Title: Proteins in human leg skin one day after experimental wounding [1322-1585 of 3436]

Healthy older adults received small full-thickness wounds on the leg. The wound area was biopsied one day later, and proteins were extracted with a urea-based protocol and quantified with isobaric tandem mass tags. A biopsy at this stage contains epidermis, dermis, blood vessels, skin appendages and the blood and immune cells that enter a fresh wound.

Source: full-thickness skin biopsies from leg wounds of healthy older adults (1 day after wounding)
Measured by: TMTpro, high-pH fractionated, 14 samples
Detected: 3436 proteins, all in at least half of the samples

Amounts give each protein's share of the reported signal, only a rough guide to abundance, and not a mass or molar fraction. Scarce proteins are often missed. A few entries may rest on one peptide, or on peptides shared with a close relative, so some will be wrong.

Symbol	Protein	Amount (%)	Detected in
CYFIP1	Cytoplasmic FMR1-interacting protein 1	0.012	14/14
ATP5PB	ATP synthase peripheral stalk subunit b, mitochondrial	0.012	14/14
EIF3L	Eukaryotic translation initiation factor 3 subunit L	0.012	14/14
RAB25	Ras-related protein Rab-25	0.012	14/14
GSTK1	Glutathione S-transferase kappa 1	0.012	14/14
RRAS	Ras-related protein R-Ras	0.012	14/14
TUFT1	Tuftelin	0.012	10/14
HDHD2	Haloacid dehalogenase-like hydrolase domain-containing protein 2	0.012	14/14
GSPT1	Eukaryotic peptide chain release factor GTP-binding subunit ERF3A	0.012	14/14
CILP	Cartilage intermediate layer protein 1	0.012	14/14
ICAM1	Intercellular adhesion molecule 1	0.012	14/14
TXNDC17	Thioredoxin domain-containing protein 17	0.012	14/14
SERPINA6	Corticosteroid-binding globulin	0.012	14/14
IGFBP4	Insulin-like growth factor-binding protein 4	0.012	14/14
IARS1	Isoleucine--tRNA ligase, cytoplasmic	0.012	14/14
SMARCC2	SWI/SNF complex subunit SMARCC2	0.012	14/14
CNPY2	Protein canopy homolog 2	0.012	14/14
FBLIM1	Filamin-binding LIM protein 1	0.012	14/14
IST1	IST1 homolog	0.012	14/14
VAPA	Vesicle-associated membrane protein-associated protein A	0.012	14/14
AKAP17A	A-kinase anchor protein 17A	0.012	10/14
ETFA	Electron transfer flavoprotein subunit alpha, mitochondrial	0.012	14/14
PUF60	Poly(U)-binding-splicing factor PUF60	0.012	14/14
PTER	N-acetyltaurine hydrolase	0.012	14/14
SEC22B	Vesicle-trafficking protein SEC22b	0.012	14/14
ACAT2	Acetyl-CoA acetyltransferase, cytosolic	0.012	14/14
OXSR1	Serine/threonine-protein kinase OSR1	0.012	14/14
MAPK3	Mitogen-activated protein kinase 3	0.012	14/14
RPN2	Dolichyl-diphosphooligosaccharide--protein glycosyltransferase subunit 2	0.012	14/14
MAT2B	Methionine adenosyltransferase 2 subunit beta	0.012	14/14
H2BC26	Histone H2B type 3-B	0.012	14/14
NCKAP1	Nck-associated protein 1	0.012	14/14
LMCD1	LIM and cysteine-rich domains protein 1	0.012	14/14
NUP93	Nuclear pore complex protein Nup93	0.012	14/14
PCNA	Proliferating cell nuclear antigen	0.012	14/14
OXCT1	Succinyl-CoA:3-ketoacid coenzyme A transferase 1, mitochondrial	0.012	14/14
S100A8	Protein S100-A8	0.012	14/14
AZU1	Azurocidin	0.012	14/14
DEK	Protein DEK	0.012	14/14
REXO2	Oligoribonuclease, mitochondrial	0.012	14/14
PTGR1	Prostaglandin reductase 1	0.012	14/14
UBQLN1	Ubiquilin-1	0.012	14/14
NUDT21	Cleavage and polyadenylation specificity factor subunit 5	0.012	14/14
DSC2	Desmocollin-2	0.011	14/14
ATG3	Ubiquitin-like-conjugating enzyme ATG3	0.011	14/14
GLRX3	Glutaredoxin-3	0.011	14/14
TXLNA	Alpha-taxilin	0.011	14/14
COPE	Coatomer subunit epsilon	0.011	14/14
GLTP	Glycolipid transfer protein	0.011	14/14
FDPS	Farnesyl pyrophosphate synthase	0.011	14/14
NDUFS6	NADH dehydrogenase [ubiquinone] iron-sulfur protein 6, mitochondrial	0.011	14/14
SCRN2	Secernin-2	0.011	14/14
SYNE1	Nesprin-1	0.011	14/14
SVIL	Supervillin	0.011	14/14
DCPS	m7GpppX diphosphatase	0.011	14/14
RUVBL2	RuvB-like 2	0.011	14/14
EIF1AX	Eukaryotic translation initiation factor 1A, X-chromosomal	0.011	14/14
CASP1	Caspase-1	0.011	14/14
HPRT1	Hypoxanthine-guanine phosphoribosyltransferase	0.011	14/14
IGLV3-9	Immunoglobulin lambda variable 3-9	0.011	9/14
LARS1	Leucine--tRNA ligase, cytoplasmic	0.011	14/14
ALDH6A1	Methylmalonate-semialdehyde/malonate-semialdehyde dehydrogenase [acylating], mitochondrial	0.011	14/14
SNRPD3	Small nuclear ribonucleoprotein Sm D3	0.011	14/14
CTSS	Cathepsin S	0.011	14/14
SNX2	Sorting nexin-2	0.011	14/14
SNX18	Sorting nexin-18	0.011	14/14
UBE2V2	Ubiquitin-conjugating enzyme E2 variant 2	0.011	14/14
IAH1	Isoamyl acetate-hydrolyzing esterase 1 homolog	0.011	14/14
CPB2	Carboxypeptidase B2	0.011	14/14
NOMO2	BOS complex subunit NOMO2	0.011	14/14
PTGFRN	Prostaglandin F2 receptor negative regulator	0.011	14/14
SNX12	Sorting nexin-12	0.011	14/14
DIAPH1	Protein diaphanous homolog 1	0.011	14/14
SF1	Splicing factor 1	0.011	14/14
DNAJB2	DnaJ homolog subfamily B member 2	0.011	14/14
CD81	CD81 antigen	0.011	14/14
NME1	Nucleoside diphosphate kinase A	0.011	14/14
BUB3	Mitotic checkpoint protein BUB3	0.011	14/14
RBM8A	RNA-binding protein 8A	0.011	14/14
NDUFA7	NADH dehydrogenase [ubiquinone] 1 alpha subcomplex subunit 7	0.011	14/14
CRKL	Crk-like protein	0.011	14/14
IGHV3-74	Immunoglobulin heavy variable 3-74	0.011	14/14
GGT5	Glutathione hydrolase 5 proenzyme	0.011	14/14
EPHX2	Bifunctional epoxide hydrolase 2	0.011	14/14
RPL18A	Large ribosomal subunit protein eL20	0.011	14/14
ARPC5L	Actin-related protein 2/3 complex subunit 5-like protein	0.011	14/14
SEPTIN8	Septin-8	0.011	14/14
RPL36AL	Ribosomal protein eL42-like	0.011	14/14
LTBP4	Latent-transforming growth factor beta-binding protein 4	0.011	14/14
MGST3	Glutathione S-transferase 3, mitochondrial	0.011	14/14
LY6D	Lymphocyte antigen 6D	0.011	14/14
LGMN	Legumain	0.011	14/14
GORASP2	Golgi reassembly-stacking protein 2	0.011	14/14
CBX5	Chromobox protein homolog 5	0.011	14/14
PITPNB	Phosphatidylinositol transfer protein beta isoform	0.011	14/14
GNAS	Guanine nucleotide-binding protein G(s) subunit alpha isoforms XLas	0.011	9/14
MBNL1	Muscleblind-like protein 1	0.011	9/14
PBDC1	Protein PBDC1	0.011	14/14
IGHV4-34	Immunoglobulin heavy variable 4-34	0.011	14/14
ERO1A	ERO1-like protein alpha	0.011	14/14
GMFG	Glia maturation factor gamma	0.011	14/14
PPP1CB	Serine/threonine-protein phosphatase PP1-beta catalytic subunit	0.011	14/14
CYBRD1	Plasma membrane ascorbate-dependent reductase CYBRD1	0.011	14/14
PGRMC1	Membrane-associated progesterone receptor component 1	0.011	14/14
EIF3M	Eukaryotic translation initiation factor 3 subunit M	0.011	14/14
SH3KBP1	SH3 domain-containing kinase-binding protein 1	0.011	14/14
FAM83H	Protein FAM83H	0.011	14/14
IGHA2	Immunoglobulin heavy constant alpha 2	0.011	14/14
EMD	Emerin	0.01	14/14
IDH3A	Isocitrate dehydrogenase [NAD] subunit alpha, mitochondrial	0.01	14/14
MAGI2	Membrane-associated guanylate kinase, WW and PDZ domain-containing protein 2	0.01	9/14
NUTF2	Nuclear transport factor 2	0.01	14/14
ADAR	Double-stranded RNA-specific adenosine deaminase	0.01	14/14
UBTF	Nucleolar transcription factor 1	0.01	14/14
S100A16	Protein S100-A16	0.01	14/14
SERPINB8	Serpin B8	0.01	14/14
CTSH	Pro-cathepsin H	0.01	14/14
EIF2B1	Translation initiation factor eIF2B subunit alpha	0.01	14/14
RSL1D1	Ribosomal L1 domain-containing protein 1	0.01	14/14
LAMTOR5	Ragulator complex protein LAMTOR5	0.01	14/14
MANF	Mesencephalic astrocyte-derived neurotrophic factor	0.01	14/14
RFTN1	Raftlin	0.01	14/14
RPL32	Large ribosomal subunit protein eL32	0.01	14/14
WASF2	Actin-binding protein WASF2	0.01	14/14
ARL8B	ADP-ribosylation factor-like protein 8B	0.01	14/14
HLA-DRA	HLA class II histocompatibility antigen, DR alpha chain	0.01	14/14
HBG1	Hemoglobin subunit gamma-1	0.01	14/14
SRRT	Serrate RNA effector molecule homolog	0.01	14/14
COL2A1	Collagen alpha-1(II) chain	0.01	14/14
PSMB8	Proteasome subunit beta type-8	0.01	14/14
ANP32B	Acidic leucine-rich nuclear phosphoprotein 32 family member B	0.01	14/14
ARL6IP5	PRA1 family protein 3	0.01	14/14
LTBP2	Latent-transforming growth factor beta-binding protein 2	0.01	14/14
ALDH16A1	Aldehyde dehydrogenase family 16 member A1	0.01	14/14
ACOX1	Peroxisomal acyl-coenzyme A oxidase 1	0.01	14/14
EDF1	Endothelial differentiation-related factor 1	0.01	14/14
QARS1	Glutamine--tRNA ligase	0.01	14/14
RCN2	Reticulocalbin-2	0.01	14/14
CZIB	CXXC motif containing zinc binding protein	0.01	14/14
IGKV2-40	Immunoglobulin kappa variable 2-40	0.01	14/14
DYNLL2	Dynein light chain 2, cytoplasmic	0.01	14/14
PARP1	Poly [ADP-ribose] polymerase 1	0.01	14/14
TOM1	Target of Myb1 membrane trafficking protein	0.01	14/14
TRIR	Telomerase RNA component interacting RNase	0.01	14/14
RBM4B	RNA-binding protein 4B	0.01	14/14
PIN1	Peptidyl-prolyl cis-trans isomerase NIMA-interacting 1	0.01	14/14
CRYBG1	Beta/gamma crystallin domain-containing protein 1	0.01	14/14
AHCYL1	S-adenosylhomocysteine hydrolase-like protein 1	0.01	14/14
LAMA5	Laminin subunit alpha-5	0.01	14/14
PRMT1	Protein arginine N-methyltransferase 1	0.01	14/14
LSP1	Lymphocyte-specific protein 1	0.0099	14/14
IARS2	Isoleucine--tRNA ligase, mitochondrial	0.0099	14/14
MESD	LRP chaperone MESD	0.0099	14/14
EML4	Echinoderm microtubule-associated protein-like 4	0.0099	14/14
PSMB9	Proteasome subunit beta type-9	0.0099	14/14
SERPINA12	Serpin A12	0.0099	14/14
GFUS	GDP-L-fucose synthase	0.0099	14/14
EFTUD2	116 kDa U5 small nuclear ribonucleoprotein component	0.0099	14/14
GOLGA2	Golgin subfamily A member 2	0.0099	14/14
CACYBP	Calcyclin-binding protein	0.0099	14/14
FAM25G	Protein FAM25G	0.0099	14/14
ATP6V1E1	V-type proton ATPase subunit E 1	0.0099	14/14
SSBP1	Single-stranded DNA-binding protein, mitochondrial	0.0099	14/14
IGHV3-15	Immunoglobulin heavy variable 3-15	0.0098	14/14
CXCL12	Stromal cell-derived factor 1	0.0098	14/14
MAP7D1	MAP7 domain-containing protein 1	0.0098	14/14
RPL9	Large ribosomal subunit protein uL6	0.0098	14/14
GOLGA3	Golgin subfamily A member 3	0.0098	14/14
RPLP1	Large ribosomal subunit protein P1	0.0098	14/14
NIT1	Deaminated glutathione amidase	0.0098	14/14
POLR2I	DNA-directed RNA polymerase II subunit RPB9	0.0097	14/14
UNC45A	Protein unc-45 homolog A	0.0097	14/14
SH3GLB2	Endophilin-B2	0.0097	14/14
LTBP1	Latent-transforming growth factor beta-binding protein 1	0.0097	14/14
USP15	Ubiquitin carboxyl-terminal hydrolase 15	0.0097	14/14
H6PD	GDH/6PGL endoplasmic bifunctional protein	0.0097	14/14
S100A7	Protein S100-A7	0.0097	14/14
ATP5F1E	ATP synthase F(1) complex subunit epsilon, mitochondrial	0.0097	14/14
RAD50	DNA repair protein RAD50	0.0097	14/14
MYO18A	Unconventional myosin-XVIIIa	0.0097	14/14
SNX5	Sorting nexin-5	0.0097	14/14
CTSA	Lysosomal protective protein	0.0097	14/14
NIT2	Omega-amidase NIT2	0.0097	14/14
MT1X	Metallothionein-1X	0.0096	10/14
IGKV3-7	Probable non-functional immunoglobulin kappa variable 3-7	0.0096	14/14
TRIM25	E3 ubiquitin/ISG15 ligase TRIM25	0.0096	14/14
TMOD1	Tropomodulin-1	0.0096	14/14
SUMO1	Small ubiquitin-related modifier 1	0.0096	14/14
ITGA2B	Integrin alpha-IIb	0.0096	14/14
CTSC	Dipeptidyl peptidase 1	0.0096	14/14
CFL2	Cofilin-2	0.0096	14/14
BST1	ADP-ribosyl cyclase/cyclic ADP-ribose hydrolase 2	0.0095	14/14
BRK1	Protein BRICK1	0.0095	14/14
RALB	Ras-related protein Ral-B	0.0095	14/14
APOBR	Apolipoprotein B receptor	0.0095	14/14
SRSF5	Serine/arginine-rich splicing factor 5	0.0095	14/14
CRYL1	Lambda-crystallin homolog	0.0095	14/14
CYBB	NADPH oxidase 2	0.0095	14/14
GNS	N-acetylglucosamine-6-sulfatase	0.0095	14/14
NDUFS3	NADH dehydrogenase [ubiquinone] iron-sulfur protein 3, mitochondrial	0.0095	14/14
SUN2	SUN domain-containing protein 2	0.0095	14/14
DSG3	Desmoglein-3	0.0095	14/14
SERPINB6	Serpin B6	0.0095	14/14
MAPT	Microtubule-associated protein tau	0.0095	14/14
TIMM9	Mitochondrial import inner membrane translocase subunit Tim9	0.0095	14/14
GMDS	GDP-mannose 4,6 dehydratase	0.0095	14/14
HCLS1	Hematopoietic lineage cell-specific protein	0.0094	14/14
SMC3	Structural maintenance of chromosomes protein 3	0.0094	14/14
TUBB3	Tubulin beta-3 chain	0.0094	14/14
FYCO1	FYVE and coiled-coil domain-containing protein 1	0.0094	14/14
FKBP15	FK506-binding protein 15	0.0094	14/14
POR	NADPH--cytochrome P450 reductase	0.0094	14/14
GMFB	Glia maturation factor beta	0.0094	14/14
UFD1	Ubiquitin recognition factor in ER-associated degradation protein 1	0.0094	14/14
NDRG2	Protein NDRG2	0.0094	14/14
LORICRIN	Loricrin	0.0094	14/14
ENSA	Alpha-endosulfine	0.0094	9/14
C1QC	Complement C1q subcomponent subunit C	0.0094	14/14
CAMK2G	Calcium/calmodulin-dependent protein kinase type II subunit gamma	0.0094	14/14
XPNPEP1	Xaa-Pro aminopeptidase 1	0.0094	14/14
STX12	Syntaxin-12	0.0093	14/14
M6PR	Cation-dependent mannose-6-phosphate receptor	0.0093	14/14
NEXN	Nexilin	0.0093	14/14
SRSF9	Serine/arginine-rich splicing factor 9	0.0093	14/14
CD2AP	CD2-associated protein	0.0093	14/14
CLIC4	Chloride intracellular channel protein 4	0.0093	14/14
POGLUT3	Protein O-glucosyltransferase 3	0.0093	14/14
GIMAP4	GTPase IMAP family member 4	0.0093	14/14
ITGB3	Integrin beta-3	0.0093	14/14
IGFBP7	Insulin-like growth factor-binding protein 7	0.0092	14/14
BTF3L4	Transcription factor BTF3 homolog 4	0.0092	14/14
ADRM1	Proteasomal ubiquitin receptor ADRM1	0.0092	14/14
UVRAG	UV radiation resistance-associated gene protein	0.0092	10/14
UAP1	UDP-N-acetylhexosamine pyrophosphorylase	0.0092	14/14
VPS26A	Vacuolar protein sorting-associated protein 26A	0.0092	14/14
ERAP1	Endoplasmic reticulum aminopeptidase 1	0.0092	14/14
PSMB10	Proteasome subunit beta type-10	0.0092	14/14
MAP1A	Microtubule-associated protein 1A	0.0092	14/14
CAB39	Calcium-binding protein 39	0.0092	14/14
IGHV5-51	Immunoglobulin heavy variable 5-51	0.0092	14/14
USP7	Ubiquitin carboxyl-terminal hydrolase 7	0.0091	14/14
SFRP1	Secreted frizzled-related protein 1	0.0091	14/14
ATXN2L	Ataxin-2-like protein	0.0091	14/14
SMC1A	Structural maintenance of chromosomes protein 1A	0.0091	14/14
ACP1	Low molecular weight phosphotyrosine protein phosphatase	0.0091	14/14
MAPRE2	Microtubule-associated protein RP/EB family member 2	0.0091	14/14
LRRC59	Leucine-rich repeat-containing protein 59	0.0091	14/14
LRBA	Lipopolysaccharide-responsive and beige-like anchor protein	0.0091	14/14
ALDH3A2	Aldehyde dehydrogenase family 3 member A2	0.009	14/14
STRN	Striatin	0.009	14/14
ELOC	Elongin-C	0.009	14/14
RNASE1	Ribonuclease pancreatic	0.009	14/14
FUS	RNA-binding protein FUS	0.009	14/14
SH3GLB1	Endophilin-B1	0.009	14/14
NRAS	GTPase NRas	0.009	10/14
IGLV3-10	Immunoglobulin lambda variable 3-10	0.009	14/14
GRIPAP1	GRIP1-associated protein 1	0.009	14/14
PPP1R18	Phostensin	0.009	14/14
CYB5R1	NADH-cytochrome b5 reductase 1	0.009	14/14
CNN3	Calponin-3	0.009	14/14
PRRC1	Protein PRRC1	0.0089	14/14
SCRN1	Secernin-1	0.0089	14/14
PSMD8	26S proteasome non-ATPase regulatory subunit 8	0.0089	14/14
TRIP10	Cdc42-interacting protein 4	0.0089	14/14